== Homo sapiens Histone RNA hairpin-binding protein (SLBP) (entries 1 to 201 of 402) ==

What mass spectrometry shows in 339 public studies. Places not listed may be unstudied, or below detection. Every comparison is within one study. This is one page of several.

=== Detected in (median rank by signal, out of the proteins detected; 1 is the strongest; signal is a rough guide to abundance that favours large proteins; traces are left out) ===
- ES-2 cells [rank 400 of 4800 (1 study)]
- HCT-15 cells [rank 1200 of 5900 (2 studies, 790 to 1600)]
- SEM cells [rank 1400 of 8100 (1 study)]
- KCNR cells [rank 1800 of 8700 (1 study)]
- MAST109 cells [rank 1800 of 8700 (1 study)]
- Mast97 cells [rank 1900 of 8700 (1 study)]
- MRC-5 cells [rank 750 of 1300 (1 study)]
- lymphoma cell lines [rank 2200 of 9100 (1 study)]
- OV81.2 cells [rank 2000 of 7200 (1 study)]
- prostate cancer cells [rank 1900 of 5800 (2 studies, 1200 to 2500)]
- CaOV3 cells [rank 1800 of 5000 (1 study)]
- HEK293 Flp-In cells [rank 2400 of 8400 (1 study)]
- OPM-2 cells [rank 2500 of 8100 (1 study)]
- Merkel cell carcinoma xenograft tumor (Homo sapiens with Mus musculus) [rank 2900 of 11000 (1 study)]
- H460 cells [rank 2200 of 6500 (1 study)]
- Caco-2 cells [rank 1700 of 3600 (2 studies, 210 to 3200)]
- Flp-In 293 cells [rank 2500 of 7700 (1 study)]
- CHME3 cells [rank 1800 of 3800 (1 study)]
- A375R cells [rank 2200 of 5600 (1 study)]
- PNT1A cells [rank 2100 of 5300 (1 study)]
- U937 cells [rank 2300 of 6100 (4 studies, 2100 to 2800)]
- U1 cells (Homo sapiens with Human immunodeficiency virus 1) [rank 2400 of 6400 (1 study)]
- DU145 cells [rank 2300 of 6200 (2 studies, 1900 to 2700)]
- KBM-7 cells [rank 2700 of 7500 (1 study)]
- JHOC-5 cells [rank 2200 of 5100 (1 study)]
- SKM-1 cells [rank 2400 of 6000 (1 study)]
- cancer cell lines [rank 2600 of 7300 (1 study)]
- Ramos cells [rank 2500 of 6600 (3 studies, 2000 to 4500)]
- AML cells [rank 2600 of 6600 (1 study)]
- H1299 cells [rank 2700 of 7300 (3 studies, 2200 to 3200)]
- Jurkat cells [rank 2600 of 6800 (11 studies, middle half 2300 to 3500)]
- hematopoietic stem cells [rank 1900 of 3500 (1 study)]
- HEL cells [rank 2400 of 5500 (1 study)]
- MOLT-4 cells [rank 2400 of 5600 (2 studies, 2100 to 2800)]
- KM12C cells [rank 2700 of 6800 (1 study)]
- Ishikawa cells [rank 2700 of 6800 (1 study)]
- AMO-1 cells [rank 1700 of 2600 (1 study)]
- SK-N-BE(2) cells (Homo sapiens with Human alphaherpesvirus 3) [rank 2500 of 5600 (1 study)]
- T cells [rank 2200 of 4200 (2 studies, 1700 to 2600)]
- imBMEP-A cells [rank 2000 of 3500 (1 study)]
- IGROV1 cells [rank 2400 of 5200 (1 study)]
- LS180 cells [rank 3500 of 11000 (1 study)]
- BLM cells [rank 3000 of 7700 (1 study)]
- T-ALL cells [rank 3000 of 7500 (1 study)]
- HAP1 cells [rank 3000 of 7200 (7 studies, 1900 to 3800)]
- NIH:OVCAR-3 cells [rank 2400 of 4900 (1 study)]
- DLD-1 cells [rank 2800 of 6600 (5 studies, 1400 to 4900)]
- THP-1 cells [rank 2700 of 6100 (8 studies, middle half 2200 to 3300)]
- NB4 cells [rank 2700 of 6000 (1 study)]
- SH-SY5Y cells [rank 3300 of 8600 (8 studies, middle half 2800 to 4600)]
- A2780 cells [rank 3000 of 7300 (3 studies, 2000 to 3400)]
- Huh7 cells [rank 3200 of 8200 (5 studies, 1500 to 4100)]
- colon cancer cells [rank 2800 of 6100 (1 study)]
- MEL202 R625G-DEG cells [rank 3200 of 7900 (1 study)]
- 2-cell embryo [rank 2800 of 6100 (1 study)]
- LP-1 cells [rank 3300 of 8100 (1 study)]
- HCT116 cells [rank 2800 of 6200 (22 studies, middle half 2600 to 3700)]
- HLE-B3 cells [rank 2500 of 4600 (1 study)]
- HT-1080 cells [rank 3400 of 8900 (1 study)]
- NALM-6 cells [rank 3300 of 8100 (1 study)]
- GP2d cells [rank 2900 of 6200 (1 study)]
- SK-OV-3 cells [rank 2300 of 3900 (1 study)]
- KM12 cells [rank 2700 of 5500 (2 studies, 2400 to 3100)]
- EOL-1 cells [rank 2900 of 5900 (1 study)]
- K562 cells [rank 3100 of 7000 (14 studies, middle half 2600 to 3600)]
- SNU-C5 cells (Homo sapiens with Escherichia coli) [rank 3600 of 9100 (1 study)]
- 22Rv1 cells [rank 2800 of 5600 (6 studies, 660 to 3200)]
- SK-MEL-147 cells [rank 3300 of 8000 (1 study)]
- PL-21 cells [rank 2800 of 5700 (1 study)]
- KM12L4a cells [rank 2800 of 5600 (1 study)]
- MM.1S cells [rank 3100 of 6800 (5 studies, 1600 to 4000)]
- SQ20B cells [rank 2200 of 3200 (1 study)]
- KG-1a cells [rank 3000 of 6000 (1 study)]
- A375 cells [rank 3400 of 8000 (5 studies, 3300 to 5500)]
- H441 cells [rank 3400 of 7700 (2 studies, 2300 to 4500)]
- PANC-1 cells [rank 3400 of 7800 (3 studies, 3300 to 3800)]
- MDA-MB-231 cells [rank 3100 of 6400 (11 studies, middle half 3000 to 3600)]
- SNU-C5 cells [rank 3500 of 8000 (1 study)]
- LM2 cells [rank 3300 of 7400 (1 study)]
- SCC61 cells [rank 2200 of 3300 (1 study)]
- NCI-H2030 cells [rank 3500 of 7900 (1 study)]
- LPS141 cells [rank 3600 of 8200 (1 study)]
- JSQ-3 cells [rank 2300 of 3300 (1 study)]
- Huh7 cells (Homo sapiens with MERS coronavirus) [rank 3300 of 6900 (1 study)]
- cultured breast cell line [rank 3300 of 6900 (1 study)]
- AC16 cells [rank 3200 of 6500 (2 studies, 2600 to 3800)]
- UT-7 cells [rank 3100 of 5900 (1 study)]
- A431 cells [rank 3600 of 8000 (2 studies, 3200 to 4000)]
- HMC3 cells [rank 3600 of 8100 (2 studies, 3500 to 3700)]
- HL-60 cells [rank 3000 of 5600 (2 studies, 2900 to 3200)]
- Hep3B2.1-7 cells [rank 3300 of 6600 (1 study)]
- HEK293 cells [rank 3500 of 7100 (21 studies, middle half 2900 to 4000)]
- NCI-H23 cells [rank 3000 of 5400 (2 studies, 1500 to 4600)]
- SET-2 cells [rank 3200 of 5900 (1 study)]
- mammary epithelial and breast cancer cell lines [rank 2700 of 4300 (1 study)]
- SW480 cells [rank 3500 of 6900 (7 studies, 1600 to 4600)]
- MV4-11 cells [rank 3500 of 7000 (4 studies, 2700 to 4500)]
- OCI-AML2 cells [rank 3300 of 6100 (1 study)]
- GAMG cells [rank 3400 of 6600 (1 study)]
- Huh7 cells (Homo sapiens with SARS coronavirus) [rank 3400 of 6500 (1 study)]
- medulloblastoma [rank 3800 of 8200 (1 study)]
- RC-K8 cells [rank 3800 of 7800 (1 study)]
- EGI-1 cells [rank 3200 of 5800 (1 study)]
- HepG2 cells [rank 3700 of 7700 (5 studies, 2700 to 4600)]
- metastatic pancreatic ductal adenocarcinoma tumor [rank 3600 of 7000 (1 study)]
- medulloblastoma tumor [rank 3900 of 8300 (1 study)]
- iPSC-derived midbrain progenitor cells [rank 3500 of 6700 (1 study)]
- neuroblastoma cells [rank 2600 of 3800 (1 study)]
- MDA-MB-468 cells [rank 4500 of 11000 (1 study)]
- RKO cells [rank 3600 of 7100 (2 studies, 3500 to 3700)]
- RS4;11 cells [rank 3300 of 5800 (1 study)]
- PLB-985 cells [rank 3300 of 5900 (1 study)]
- trophectoderm-like cells [rank 4000 of 8600 (1 study)]
- K029A cells [rank 3500 of 6600 (1 study)]
- OCI-AML3 cells [rank 3100 of 5200 (2 studies, 2700 to 3600)]
- fibroblasts (Homo sapiens with Human betaherpesvirus 5) [rank 3600 of 6900 (1 study)]
- MM6 cells [rank 3400 of 5900 (1 study)]
- HEK293T cells [rank 3700 of 7300 (11 studies, middle half 3000 to 4400)]
- SUM159PT cells [rank 3700 of 7200 (1 study)]
- Caco-2 cells (Homo sapiens with Severe acute respiratory syndrome coronavirus 2) [rank 3000 of 4500 (1 study)]
- KURAMOCHI cells [rank 3200 of 5100 (1 study)]
- ML-2 cells [rank 3400 of 5800 (1 study)]
- BT-549 cells [rank 3100 of 4800 (1 study)]
- SK-MEL-2 cells [rank 3700 of 6600 (1 study)]
- KM12SM cells [rank 3700 of 6700 (1 study)]
- glioma stem cells [rank 3800 of 7000 (1 study)]
- HK-2 cells (Homo sapiens with Severe acute respiratory syndrome coronavirus 2) [rank 3000 of 4300 (1 study)]
- ME-1 cells [rank 3500 of 5800 (1 study)]
- 293T cells (Homo sapiens with Severe acute respiratory syndrome coronavirus 2) [rank 4000 of 7600 (1 study)]
- SNU-423 cells [rank 3800 of 6600 (1 study)]
- OV231 cells [rank 3900 of 7200 (1 study)]
- MCF7 and T47D cells [rank 4000 of 7400 (1 study)]
- 293T cells [rank 4100 of 7600 (1 study)]
- Huh7 cells (Homo sapiens with Severe acute respiratory syndrome coronavirus 2) [rank 4100 of 7600 (1 study)]
- TIG-3 cells [rank 3800 of 6700 (1 study)]
- LS174T cells [rank 3600 of 6000 (1 study)]
- Kasumi-1 cells [rank 3600 of 5900 (1 study)]
- OCI-AML5 cells [rank 3600 of 5900 (1 study)]
- giant cell tumor of bone cells [rank 4000 of 7000 (1 study)]
- SD-1 cells [rank 3600 of 5700 (1 study)]
- MCF-7 cells [rank 4200 of 7800 (5 studies, 2700 to 5000)]
- THP-1 cells (Homo sapiens with Semliki Forest virus) [rank 3400 of 4900 (1 study)]
- OVCAR-3 cells [rank 4500 of 8700 (2 studies, 3800 to 5100)]
- MD55A3 cells [rank 4200 of 7700 (1 study)]
- Mono-Mac-6 cells [rank 3800 of 6000 (1 study)]
- CD4+ T cells [rank 4300 of 7700 (2 studies, 3400 to 5100)]
- MEG-01 cells [rank 4200 of 7400 (1 study)]
- LNCaP cells [rank 3900 of 6300 (2 studies, 3700 to 4000)]
- HEL92.1.7 cells [rank 3700 of 5800 (1 study)]
- AGS cells [rank 3600 of 5300 (3 studies, 3100 to 3700)]
- U2OS cells [rank 4300 of 7800 (6 studies, 2300 to 6700)]
- A549 cells [rank 4400 of 8000 (7 studies, 3500 to 5300)]
- fibroblasts [rank 4300 of 7600 (1 study)]
- induced pluripotent stem cells [rank 4600 of 8700 (4 studies, 1900 to 5700)]
- 1BR3-hTERT cells [rank 4300 of 7400 (1 study)]
- MIA PaCa-2 cells [rank 4100 of 6900 (2 studies, 3000 to 5300)]
- OVCAR-8 cells [rank 4100 of 6600 (1 study)]
- neural progenitor cells [rank 4300 of 7500 (2 studies, 3700 to 4900)]
- 1321N1 cells [rank 5200 of 11000 (1 study)]
- BT-474 cells [rank 4300 of 7300 (2 studies, 3000 to 5700)]
- osteosarcoma cells [rank 4300 of 7100 (1 study)]
- NCI-H1975 cells [rank 4600 of 7900 (1 study)]
- MDA-MB-231-LM2 cells [rank 3900 of 5600 (1 study)]
- OCI-Ly1 cells [rank 4600 of 7900 (1 study)]
- JJN-3 cells [rank 4800 of 8400 (1 study)]
- NCI-H929 cells [rank 4800 of 8500 (1 study)]
- SIG-M5 cells [rank 4000 of 5800 (1 study)]
- SK-N-BE(2) cells [rank 4300 of 6600 (2 studies, 3800 to 4700)]
- T-REx-293 cells [rank 5000 of 8900 (1 study)]
- BT-20 cells [rank 4800 of 8100 (1 study)]
- cultured cancer cells [rank 4800 of 8300 (1 study)]
- HaCaT cells [rank 4900 of 8400 (1 study)]
- T24 cells [rank 4700 of 7700 (2 studies, 3700 to 5700)]
- SW620 cells [rank 4400 of 6800 (3 studies, 2600 to 4900)]
- leukemic stem/progenitor cells [rank 4800 of 7800 (1 study)]
- GSC456 glioblastoma stem cells [rank 4600 of 7000 (1 study)]
- VCaP cells [rank 4600 of 7100 (1 study)]
- cervical squamous cell carcinoma cells [rank 4400 of 6300 (1 study)]
- pancreatic cancer cells [rank 4400 of 6300 (1 study)]
- HT-29 cells [rank 5100 of 8300 (4 studies, 3600 to 5600)]
- MelJuSo cells [rank 4500 of 6700 (1 study)]
- pericytes (Homo sapiens with Human immunodeficiency virus 1 with Severe acute respiratory syndrome coronavirus 2) [rank 4500 of 6500 (1 study)]
- HMy2.C1R cells [rank 4900 of 7700 (1 study)]
- iPSC-derived cardiac cells [rank 4600 of 6800 (1 study)]
- foreskin fibroblasts [rank 5400 of 9000 (1 study)]
- LS1034 cells [rank 5100 of 7900 (1 study)]
- umbilical vein endothelial cells [rank 4700 of 6700 (1 study)]
- gastric cancer cell lines [rank 5000 of 7500 (1 study)]
- SK-MEL-28 cells [rank 6000 of 11000 (1 study)]
- WM239A cells [rank 4900 of 7200 (1 study)]
- HFFF-TERT fibroblasts (Homo sapiens with Human betaherpesvirus 5) [rank 5100 of 7800 (1 study)]
- HFFF-TERT fibroblasts (Homo sapiens with human cytomegalovirus) [rank 5000 of 7300 (1 study)]
- BE(2)-C cells [rank 5100 of 7400 (1 study)]
- embryoid bodies [rank 5900 of 9500 (1 study)]
- embryonic stem cells [rank 5800 of 9300 (2 studies, 5300 to 6400)]
- ovarian tumor [rank 5800 of 8900 (1 study)]
- brain endothelial cells [rank 5800 of 8500 (1 study)]
- PSN1 cells [rank 5900 of 8900 (1 study)]
- aortic endothelial cells [rank 5800 of 8600 (1 study)]

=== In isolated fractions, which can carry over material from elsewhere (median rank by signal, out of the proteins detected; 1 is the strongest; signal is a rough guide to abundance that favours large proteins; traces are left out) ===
- HBEC34-KT cells, culture medium [rank 1200 of 5000 (1 study)]
- BLaER1 cells, chromatin [rank 1400 of 4800 (1 study)]